Title: Nischarin (NISCH) in Macaca fascicularis

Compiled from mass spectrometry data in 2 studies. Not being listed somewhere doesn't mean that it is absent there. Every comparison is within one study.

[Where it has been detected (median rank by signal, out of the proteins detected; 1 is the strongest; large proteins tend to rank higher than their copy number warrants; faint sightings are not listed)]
cerebral cortex: rank 2200 of 5300 (1 study)
spinal cord: rank 2500 of 5200 (1 study)

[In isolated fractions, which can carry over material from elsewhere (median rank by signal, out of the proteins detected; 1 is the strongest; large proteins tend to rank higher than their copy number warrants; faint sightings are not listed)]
cerebral cortex, synaptosomes: rank 1900 of 7900 (1 study)